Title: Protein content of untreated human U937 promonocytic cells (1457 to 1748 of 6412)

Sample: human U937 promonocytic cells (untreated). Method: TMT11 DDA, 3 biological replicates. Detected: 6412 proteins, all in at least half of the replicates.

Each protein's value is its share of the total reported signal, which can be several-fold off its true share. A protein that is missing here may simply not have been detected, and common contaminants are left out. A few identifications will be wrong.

TBC1 domain family member 15 (TBC1D15) [Q8TC07]: 140 ppm; Protein canopy homolog 2 (CNPY2) [Q9Y2B0]: 140 ppm; Nuclear ubiquitous casein and cyclin-dependent kinase substrate 1 (NUCKS1) [Q9H1E3]: 140 ppm; L-aminoadipate-semialdehyde dehydrogenase-phosphopantetheinyl transferase (AASDHPPT) [Q9NRN7]: 140 ppm; Ras-related protein Rab-2A (RAB2A) [P61019]: 140 ppm; ATP-dependent DNA/RNA helicase DHX36 (DHX36) [Q9H2U1]: 140 ppm; U2 small nuclear ribonucleoprotein B'' (SNRPB2) [P08579]: 140 ppm; GTP-binding protein Rheb (RHEB) [Q15382]: 140 ppm; Girdin (CCDC88A) [Q3V6T2]: 140 ppm; Fragile X messenger ribonucleoprotein 1 (FMR1) [Q06787]: 140 ppm; RNA-binding protein 3 (RBM3) [P98179]: 140 ppm; S-adenosylhomocysteine hydrolase-like protein 1 (AHCYL1) [O43865]: 140 ppm; Telomerase RNA component interacting RNase (TRIR) [Q9BQ61]: 140 ppm; ATPase family AAA domain-containing protein 3A (ATAD3A) [Q9NVI7]: 140 ppm; Unconventional myosin-IXb (MYO9B) [Q13459]: 140 ppm; Interferon regulatory factor 2-binding protein 2 (IRF2BP2) [Q7Z5L9]: 140 ppm; Mitochondrial 2-oxoglutarate/malate carrier protein (SLC25A11) [Q02978]: 140 ppm; Sorting nexin-3 (SNX3) [O60493]: 140 ppm; (E3-independent) E2 ubiquitin-conjugating enzyme (UBE2O) [Q9C0C9]: 140 ppm; Zinc finger RNA-binding protein (ZFR) [Q96KR1]: 140 ppm; Cytochrome c oxidase subunit NDUFA4 (NDUFA4) [O00483]: 140 ppm; SWI/SNF-related matrix-associated actin-dependent regulator of chromatin subfamily B member 1 (SMARCB1) [Q12824]: 140 ppm; Vacuolar protein sorting-associated protein 4B (VPS4B) [O75351]: 140 ppm; MMS19 nucleotide excision repair protein homolog (MMS19) [Q96T76]: 140 ppm; Small acidic protein (SMAP) [O00193]: 140 ppm; Syntaxin-binding protein 3 (STXBP3) [O00186]: 140 ppm; Peptidyl-prolyl cis-trans isomerase G (PPIG) [Q13427]: 140 ppm; Proteasome subunit beta type-4 (PSMB4) [P28070]: 140 ppm.
Double-strand-break repair protein rad21 homolog (RAD21) [O60216]: 140 ppm; DnaJ homolog subfamily C member 2 (DNAJC2) [Q99543]: 140 ppm; Integrin alpha-M (ITGAM) [P11215]: 140 ppm; Nucleolysin TIAR (TIAL1) [Q01085]: 140 ppm; E3 ubiquitin-protein ligase UHRF1 (UHRF1) [Q96T88]: 140 ppm; Gamma-interferon-inducible protein 16 (IFI16) [Q16666]: 140 ppm; LIM and senescent cell antigen-like-containing domain protein 1 (LIMS1) [P48059]: 140 ppm; Complex I assembly factor ACAD9, mitochondrial (ACAD9) [Q9H845]: 140 ppm; CCA tRNA nucleotidyltransferase 1, mitochondrial (TRNT1) [Q96Q11]: 140 ppm; Inositol monophosphatase 1 (IMPA1) [P29218]: 140 ppm; DnaJ homolog subfamily B member 11 (DNAJB11) [Q9UBS4]: 140 ppm; Ubiquitin-protein ligase E3A (UBE3A) [Q05086]: 140 ppm; Polyglutamine-binding protein 1 (PQBP1) [O60828]: 140 ppm; Nicotinate phosphoribosyltransferase (NAPRT) [Q6XQN6]: 140 ppm; U3 small nucleolar RNA-associated protein 14 homolog A (UTP14A) [Q9BVJ6]: 130 ppm; NADH-cytochrome b5 reductase 3 (CYB5R3) [P00387]: 130 ppm; HEAT repeat-containing protein 3 (HEATR3) [Q7Z4Q2]: 130 ppm; Dipeptidyl peptidase 9 (DPP9) [Q86TI2]: 130 ppm; Protein FAM107B (FAM107B) [Q9H098]: 130 ppm; Large ribosomal subunit protein mL39 (MRPL39) [Q9NYK5]: 130 ppm; Carnitine O-palmitoyltransferase 1, liver isoform (CPT1A) [P50416]: 130 ppm; Mitochondrial import inner membrane translocase subunit TIM50 (TIMM50) [Q3ZCQ8]: 130 ppm; Tubulin-specific chaperone D (TBCD) [Q9BTW9]: 130 ppm; Gamma-tubulin complex component 3 (TUBGCP3) [Q96CW5]: 130 ppm; GRB10-interacting GYF protein 2 (GIGYF2) [Q6Y7W6]: 130 ppm; 3-hydroxyisobutyryl-CoA hydrolase, mitochondrial (HIBCH) [Q6NVY1]: 130 ppm; Isopentenyl-diphosphate Delta-isomerase 1 (IDI1) [Q13907]: 130 ppm; NADH dehydrogenase [ubiquinone] iron-sulfur protein 7, mitochondrial (NDUFS7) [O75251]: 130 ppm.
Pre-mRNA-splicing factor SYF1 (XAB2) [Q9HCS7]: 130 ppm; Vacuolar protein sorting-associated protein 26A (VPS26A) [O75436]: 130 ppm; Heme oxygenase 2 (HMOX2) [P30519]: 130 ppm; CXXC motif containing zinc binding protein (CZIB) [Q9NWV4]: 130 ppm; ADP-ribose glycohydrolase MACROD1 (MACROD1) [Q9BQ69]: 130 ppm; U1 small nuclear ribonucleoprotein C (SNRPC) [P09234]: 130 ppm; Succinyl-CoA:3-ketoacid coenzyme A transferase 1, mitochondrial (OXCT1) [P55809]: 130 ppm; Enhancer of mRNA-decapping protein 3 (EDC3) [Q96F86]: 130 ppm; Ras-related protein Rab-1B (RAB1B) [Q9H0U4]: 130 ppm; FMR1-interacting protein NUFIP2 (NUFIP2) [Q7Z417]: 130 ppm; Small ribosomal subunit protein eS26 (RPS26) [P62854]: 130 ppm; AP-1 complex subunit mu-1 (AP1M1) [Q9BXS5]: 130 ppm; Rap1 GTPase-GDP dissociation stimulator 1 (RAP1GDS1) [P52306]: 130 ppm; Retinol dehydrogenase 11 (RDH11) [Q8TC12]: 130 ppm; HIRA-interacting protein 3 (HIRIP3) [Q9BW71]: 130 ppm; Protein BRICK1 (BRK1) [Q8WUW1]: 130 ppm; 26S proteasome non-ATPase regulatory subunit 5 (PSMD5) [Q16401]: 130 ppm; Ras-related protein Rab-6A (RAB6A) [P20340]: 130 ppm; Cytosolic phospholipase A2 (PLA2G4A) [P47712]: 130 ppm; Nuclear factor NF-kappa-B p105 subunit (NFKB1) [P19838]: 130 ppm; Chromosome alignment-maintaining phosphoprotein 1 (CHAMP1) [Q96JM3]: 130 ppm; Synapse-associated protein 1 (SYAP1) [Q96A49]: 130 ppm; Protein phosphatase 3 catalytic subunit alpha (PPP3CA) [Q08209]: 130 ppm; DNA polymerase epsilon subunit 3 (POLE3) [Q9NRF9]: 130 ppm; Dynein light chain 2, cytoplasmic (DYNLL2) [Q96FJ2]: 130 ppm; Mannosyl-oligosaccharide glucosidase (MOGS) [Q13724]: 130 ppm; Lymphocyte cytosolic protein 2 (LCP2) [Q13094]: 130 ppm; YTH domain-containing protein 1 (YTHDC1) [Q96MU7]: 130 ppm.
NADH dehydrogenase [ubiquinone] iron-sulfur protein 2, mitochondrial (NDUFS2) [O75306]: 130 ppm; Enoyl-CoA delta isomerase 2 (ECI2) [O75521]: 130 ppm; Ribose-phosphate pyrophosphokinase 2 (PRPS2) [P11908]: 130 ppm; Serpin B6 (SERPINB6) [P35237]: 130 ppm; Protein PRRC1 (PRRC1) [Q96M27]: 130 ppm; Serine/threonine-protein kinase 4 (STK4) [Q13043]: 130 ppm; Membrane-associated progesterone receptor component 1 (PGRMC1) [O00264]: 130 ppm; Protein HTATIP2 (HTATIP2) [Q9BUP3]: 130 ppm; THO complex subunit 5 (THOC5) [Q13769]: 130 ppm; Parafibromin (CDC73) [Q6P1J9]: 130 ppm; BUB3-interacting and GLEBS motif-containing protein ZNF207 (ZNF207) [O43670]: 130 ppm; Cation-dependent mannose-6-phosphate receptor (M6PR) [P20645]: 130 ppm; Nuclear receptor coactivator 5 (NCOA5) [Q9HCD5]: 130 ppm; GTP-binding protein 1 (GTPBP1) [O00178]: 130 ppm; Replication factor C subunit 1 (RFC1) [P35251]: 130 ppm; 45 kDa calcium-binding protein (SDF4) [Q9BRK5]: 130 ppm; Dolichyl-diphosphooligosaccharide--protein glycosyltransferase subunit STT3B (STT3B) [Q8TCJ2]: 130 ppm; Translation initiation factor eIF2B subunit beta (EIF2B2) [P49770]: 130 ppm; Tricarboxylate transport protein, mitochondrial (SLC25A1) [P53007]: 130 ppm; U6 snRNA-associated Sm-like protein LSm7 (LSM7) [Q9UK45]: 130 ppm; Pyruvate dehydrogenase protein X component, mitochondrial (PDHX) [O00330]: 130 ppm; ATP synthase F(1) complex subunit epsilon, mitochondrial (ATP5F1E) [P56381]: 130 ppm; CapZ-interacting protein (RCSD1) [Q6JBY9]: 130 ppm; Serine/threonine-protein phosphatase 2A 55 kDa regulatory subunit B alpha isoform (PPP2R2A) [P63151]: 130 ppm; Nucleolar complex protein 3 homolog (NOC3L) [Q8WTT2]: 130 ppm; Superkiller complex protein 2 (SKIC2) [Q15477]: 130 ppm; Small ubiquitin-related modifier 1 (SUMO1) [P63165]: 130 ppm; Mothers against decapentaplegic homolog 4 (SMAD4) [Q13485]: 130 ppm.
Cytochrome c oxidase subunit 7B, mitochondrial (COX7B) [P24311]: 130 ppm; Nuclear transport factor 2 (NUTF2) [P61970]: 130 ppm; Vacuolar protein-sorting-associated protein 36 (VPS36) [Q86VN1]: 130 ppm; Putative protein-lysine deacylase ABHD14B (ABHD14B) [Q96IU4]: 130 ppm; Zinc phosphodiesterase ELAC protein 2 (ELAC2) [Q9BQ52]: 130 ppm; Serine/threonine-protein kinase PLK1 (PLK1) [P53350]: 130 ppm; Glutathione synthetase (GSS) [P48637]: 130 ppm; Coatomer subunit zeta-1 (COPZ1) [P61923]: 130 ppm; Histone H2A.V (H2AZ2) [Q71UI9]: 130 ppm; Melanoma-associated antigen D2 (MAGED2) [Q9UNF1]: 130 ppm; Tyrosine-protein kinase Lyn (LYN) [P07948]: 130 ppm; SWI/SNF-related matrix-associated actin-dependent regulator of chromatin subfamily D member 2 (SMARCD2) [Q92925]: 130 ppm; E3 ubiquitin-protein ligase ARIH1 (ARIH1) [Q9Y4X5]: 130 ppm; Probable ATP-dependent RNA helicase DDX20 (DDX20) [Q9UHI6]: 130 ppm; FH1/FH2 domain-containing protein 1 (FHOD1) [Q9Y613]: 130 ppm; C-type mannose receptor 2 (MRC2) [Q9UBG0]: 130 ppm; Pre-mRNA-splicing factor 38B (PRPF38B) [Q5VTL8]: 120 ppm; Cell division cycle protein 27 homolog (CDC27) [P30260]: 120 ppm; Erlin-1 (ERLIN1) [O75477]: 120 ppm; Serine/threonine-protein kinase mTOR (MTOR) [P42345]: 120 ppm; Cleavage and polyadenylation specificity factor subunit 2 (CPSF2) [Q9P2I0]: 120 ppm; Probable ATP-dependent RNA helicase DDX41 (DDX41) [Q9UJV9]: 120 ppm; Chromatin assembly factor 1 subunit A (CHAF1A) [Q13111]: 120 ppm; V-type proton ATPase subunit H (ATP6V1H) [Q9UI12]: 120 ppm; Kinesin-like protein KIFC1 (KIFC1) [Q9BW19]: 120 ppm; Cytotoxic granule associated RNA binding protein TIA1 (TIA1) [P31483]: 120 ppm; Proteasome subunit beta type-9 (PSMB9) [P28065]: 120 ppm; Nuclear pore complex protein Nup88 (NUP88) [Q99567]: 120 ppm.
Regulation of nuclear pre-mRNA domain-containing protein 2 (RPRD2) [Q5VT52]: 120 ppm; Dihydropteridine reductase (QDPR) [P09417]: 120 ppm; Protein XRP2 (RP2) [O75695]: 120 ppm; Negative elongation factor B (NELFB) [Q8WX92]: 120 ppm; Mitotic spindle assembly checkpoint protein MAD1 (MAD1L1) [Q9Y6D9]: 120 ppm; Vesicular integral-membrane protein VIP36 (LMAN2) [Q12907]: 120 ppm; Pseudouridylate synthase 7 homolog (PUS7) [Q96PZ0]: 120 ppm; Jupiter microtubule associated homolog 1 (JPT1) [Q9UK76]: 120 ppm; Constitutive coactivator of PPAR-gamma-like protein 1 (FAM120A) [Q9NZB2]: 120 ppm; High mobility group protein B3 (HMGB3) [O15347]: 120 ppm; Glutaredoxin-1 (GLRX) [P35754]: 120 ppm; Transforming acidic coiled-coil-containing protein 1 (TACC1) [O75410]: 120 ppm; Proteasome subunit beta type-10 (PSMB10) [P40306]: 120 ppm; Protein strawberry notch homolog 1 (SBNO1) [A3KN83]: 120 ppm; Trafficking protein particle complex subunit 3 (TRAPPC3) [O43617]: 120 ppm; Translation initiation factor eIF2B subunit epsilon (EIF2B5) [Q13144]: 120 ppm; Nuclear inhibitor of protein phosphatase 1 (PPP1R8) [Q12972]: 120 ppm; Dual specificity mitogen-activated protein kinase kinase 2 (MAP2K2) [P36507]: 120 ppm; DNA-directed RNA polymerase I subunit RPA2 (POLR1B) [Q9H9Y6]: 120 ppm; ATPase GET3 (GET3) [O43681]: 120 ppm; F-box-like/WD repeat-containing protein TBL1XR1 (TBL1XR1) [Q9BZK7]: 120 ppm; Putative E3 ubiquitin-protein ligase UBR7 (UBR7) [Q8N806]: 120 ppm; Tuftelin-interacting protein 11 (TFIP11) [Q9UBB9]: 120 ppm; Copine-1 (CPNE1) [Q99829]: 120 ppm; Mitotic spindle assembly checkpoint protein MAD2A (MAD2L1) [Q13257]: 120 ppm; Cell division cycle protein 23 homolog (CDC23) [Q9UJX2]: 120 ppm; Protein CMSS1 (CMSS1) [Q9BQ75]: 120 ppm; Isochorismatase domain-containing protein 1 (ISOC1) [Q96CN7]: 120 ppm.
Cullin-5 (CUL5) [Q93034]: 120 ppm; Cytochrome c1, heme protein, mitochondrial (CYC1) [P08574]: 120 ppm; Proteasome assembly chaperone 1 (PSMG1) [O95456]: 120 ppm; PML-RARA-regulated adapter molecule 1 (PRAM1) [Q96QH2]: 120 ppm; Phosphoacetylglucosamine mutase (PGM3) [O95394]: 120 ppm; Large ribosomal subunit protein P1 (RPLP1) [P05386]: 120 ppm; Wings apart-like protein homolog (WAPL) [Q7Z5K2]: 120 ppm; Cold-inducible RNA-binding protein (CIRBP) [Q14011]: 120 ppm; Ribosome biogenesis protein BMS1 homolog (BMS1) [Q14692]: 120 ppm; Endoplasmic reticulum transmembrane helix translocase (ATP13A1) [Q9HD20]: 120 ppm; Friend leukemia integration 1 transcription factor (FLI1) [Q01543]: 120 ppm; Ras-related protein Rab-44 (RAB44) [Q7Z6P3]: 120 ppm; H/ACA ribonucleoprotein complex subunit 1 (GAR1) [Q9NY12]: 120 ppm; Acetyl-coenzyme A synthetase 2-like, mitochondrial (ACSS1) [Q9NUB1]: 120 ppm; DNA-directed RNA polymerases I, II, and III subunit RPABC1 (POLR2E) [P19388]: 120 ppm; Protein LTV1 homolog (LTV1) [Q96GA3]: 120 ppm; Cleavage stimulation factor subunit 1 (CSTF1) [Q05048]: 120 ppm; Nucleoporin SEH1 (SEH1L) [Q96EE3]: 120 ppm; Serine/threonine-protein phosphatase PP1-alpha catalytic subunit (PPP1CA) [P62136]: 120 ppm; COP9 signalosome complex subunit 5 (COPS5) [Q92905]: 120 ppm; Dolichyl-diphosphooligosaccharide--protein glycosyltransferase subunit STT3A (STT3A) [P46977]: 120 ppm; Dynactin subunit 3 (DCTN3) [O75935]: 120 ppm; Ceramide transfer protein (CERT1) [Q9Y5P4]: 120 ppm; Macrophage migration inhibitory factor (MIF) [P14174]: 120 ppm; Striatin (STRN) [O43815]: 120 ppm; Leucine zipper transcription factor-like protein 1 (LZTFL1) [Q9NQ48]: 120 ppm; U6 snRNA-associated Sm-like protein LSm6 (LSM6) [P62312]: 120 ppm; Regulation of nuclear pre-mRNA domain-containing protein 1B (RPRD1B) [Q9NQG5]: 120 ppm.
MYG1 exonuclease (MYG1) [Q9HB07]: 120 ppm; Cytochrome b-c1 complex subunit 7 (UQCRB) [P14927]: 120 ppm; Importin subunit alpha-5 (KPNA1) [P52294]: 120 ppm; Pre-mRNA-processing factor 17 (CDC40) [O60508]: 120 ppm; Transmembrane protein 33 (TMEM33) [P57088]: 120 ppm; Probable ATP-dependent RNA helicase DDX56 (DDX56) [Q9NY93]: 120 ppm; Centromere/kinetochore protein zw10 homolog (ZW10) [O43264]: 120 ppm; Large ribosomal subunit protein uL15m (MRPL15) [Q9P015]: 120 ppm; Protein PRRC2A (PRRC2A) [P48634]: 120 ppm; ATP-dependent Clp protease proteolytic subunit, mitochondrial (CLPP) [Q16740]: 120 ppm; ATP-dependent zinc metalloprotease YME1L1 (YME1L1) [Q96TA2]: 120 ppm; WAS/WASL-interacting protein family member 1 (WIPF1) [O43516]: 120 ppm; Heat shock 70 kDa protein 4L (HSPA4L) [O95757]: 120 ppm; Cytoplasmic FMR1-interacting protein 1 (CYFIP1) [Q7L576]: 120 ppm; Ras-related protein Rab-27A (RAB27A) [P51159]: 120 ppm; Serpin B8 (SERPINB8) [P50452]: 120 ppm; Pre-mRNA-splicing factor ATP-dependent RNA helicase PRP16 (DHX38) [Q92620]: 120 ppm; Casein kinase II subunit beta (CSNK2B) [P67870]: 120 ppm; Golgi-associated PDZ and coiled-coil motif-containing protein (GOPC) [Q9HD26]: 120 ppm; Thioredoxin domain-containing protein 9 (TXNDC9) [O14530]: 120 ppm; PAT complex subunit CCDC47 (CCDC47) [Q96A33]: 120 ppm; Mixed lineage kinase domain-like protein (MLKL) [Q8NB16]: 120 ppm; Leucine zipper protein 1 (LUZP1) [Q86V48]: 120 ppm; Hepatocyte growth factor-regulated tyrosine kinase substrate (HGS) [O14964]: 120 ppm; Programmed cell death protein 6 (PDCD6) [O75340]: 120 ppm; General transcription factor 3C polypeptide 1 (GTF3C1) [Q12789]: 120 ppm; Vacuolar protein sorting-associated protein 4A (VPS4A) [Q9UN37]: 120 ppm; Polymerase delta-interacting protein 3 (POLDIP3) [Q9BY77]: 120 ppm.
DNA polymerase delta subunit 2 (POLD2) [P49005]: 120 ppm; Alpha-centractin (ACTR1A) [P61163]: 120 ppm; SUMO-conjugating enzyme UBC9 (UBE2I) [P63279]: 120 ppm; Ubiquitin-like modifier-activating enzyme ATG7 (ATG7) [O95352]: 120 ppm; RNA-binding protein 42 (RBM42) [Q9BTD8]: 120 ppm; Hsp70-binding protein 1 (HSPBP1) [Q9NZL4]: 120 ppm; Sec1 family domain-containing protein 1 (SCFD1) [Q8WVM8]: 120 ppm; Thioredoxin-like protein 4A (TXNL4A) [P83876]: 120 ppm; Gametocyte-specific factor 1 (GTSF1) [Q8WW33]: 120 ppm; Crooked neck-like protein 1 (CRNKL1) [Q9BZJ0]: 120 ppm; Zinc finger protein ZPR1 (ZPR1) [O75312]: 120 ppm; Transcription initiation factor IIB (GTF2B) [Q00403]: 120 ppm; Nuclear cap-binding protein subunit 2 (NCBP2) [P52298]: 120 ppm; Raftlin (RFTN1) [Q14699]: 120 ppm; Caspase-8 (CASP8) [Q14790]: 120 ppm; Phosphomevalonate kinase (PMVK) [Q15126]: 110 ppm; Vacuolar protein sorting-associated protein 18 homolog (VPS18) [Q9P253]: 110 ppm; Small nuclear ribonucleoprotein F (SNRPF) [P62306]: 110 ppm; Protein Niban 1 (NIBAN1) [Q9BZQ8]: 110 ppm; U6 snRNA-associated Sm-like protein LSm2 (LSM2) [Q9Y333]: 110 ppm; Osteoclast-stimulating factor 1 (OSTF1) [Q92882]: 110 ppm; La-related protein 7 (LARP7) [Q4G0J3]: 110 ppm; D-dopachrome decarboxylase (DDT) [P30046]: 110 ppm; RNA-binding protein with serine-rich domain 1 (RNPS1) [Q15287]: 110 ppm; Developmentally-regulated GTP-binding protein 2 (DRG2) [P55039]: 110 ppm; RNA-binding protein 15 (RBM15) [Q96T37]: 110 ppm; GPALPP motifs-containing protein 1 (GPALPP1) [Q8IXQ4]: 110 ppm; Periodic tryptophan protein 1 homolog (PWP1) [Q13610]: 110 ppm.
Malignant T-cell-amplified sequence 1 (MCTS1) [Q9ULC4]: 110 ppm; Kinesin light chain 1 (KLC1) [Q07866]: 110 ppm; YTH domain-containing family protein 2 (YTHDF2) [Q9Y5A9]: 110 ppm; THO complex subunit 3 (THOC3) [Q96J01]: 110 ppm; Rho GTPase-activating protein 17 (ARHGAP17) [Q68EM7]: 110 ppm; Beta-1-syntrophin (SNTB1) [Q13884]: 110 ppm; E3 ubiquitin-protein ligase RNF213 (RNF213) [Q63HN8]: 110 ppm; Protein phosphatase 1 regulatory subunit 7 (PPP1R7) [Q15435]: 110 ppm; ADP-ribosylation factor GTPase-activating protein 3 (ARFGAP3) [Q9NP61]: 110 ppm; Pachytene checkpoint protein 2 homolog (TRIP13) [Q15645]: 110 ppm; Coiled-coil domain-containing protein 25 (CCDC25) [Q86WR0]: 110 ppm; CCHC-type zinc finger nucleic acid binding protein (CNBP) [P62633]: 110 ppm; Histone H2A type 1-C (H2AC6) [Q93077]: 110 ppm; Dihydrofolate reductase (DHFR) [P00374]: 110 ppm; Sorting and assembly machinery component 50 homolog (SAMM50) [Q9Y512]: 110 ppm; EH domain-containing protein 4 (EHD4) [Q9H223]: 110 ppm; ATP-dependent RNA helicase DDX50 (DDX50) [Q9BQ39]: 110 ppm; U3 small nucleolar RNA-associated protein 4 homolog (UTP4) [Q969X6]: 110 ppm; Thymocyte nuclear protein 1 (THYN1) [Q9P016]: 110 ppm; 3-mercaptopyruvate sulfurtransferase (MPST) [P25325]: 110 ppm; Delta-1-pyrroline-5-carboxylate dehydrogenase, mitochondrial (ALDH4A1) [P30038]: 110 ppm; Thioredoxin-related transmembrane protein 2 (TMX2) [Q9Y320]: 110 ppm; UDP-glucose 6-dehydrogenase (UGDH) [O60701]: 110 ppm; RNA polymerase II-associated factor 1 homolog (PAF1) [Q8N7H5]: 110 ppm; Pleiotropic regulator 1 (PLRG1) [O43660]: 110 ppm; Phosphomannomutase 2 (PMM2) [O15305]: 110 ppm; Ribonuclease T2 (RNASET2) [O00584]: 110 ppm; Argininosuccinate synthase (ASS1) [P00966]: 110 ppm.
Lanosterol 14-alpha demethylase (CYP51A1) [Q16850]: 110 ppm; Tyrosine-protein phosphatase non-receptor type 2 (PTPN2) [P17706]: 110 ppm; Acireductone dioxygenase (ADI1) [Q9BV57]: 110 ppm; WD repeat-containing protein 5 (WDR5) [P61964]: 110 ppm; THO complex subunit 4 (ALYREF) [Q86V81]: 110 ppm; Mitochondrial import inner membrane translocase subunit Tim9 (TIMM9) [Q9Y5J7]: 110 ppm; Aldo-keto reductase family 1 member C3 (AKR1C3) [P42330]: 110 ppm; Ubiquitin-like protein 4A (UBL4A) [P11441]: 110 ppm; 60S ribosomal export protein NMD3 (NMD3) [Q96D46]: 110 ppm; Protein BUD31 homolog (BUD31) [P41223]: 110 ppm; Cytochrome b-c1 complex subunit 8 (UQCRQ) [O14949]: 110 ppm; Bromodomain-containing protein 4 (BRD4) [O60885]: 110 ppm.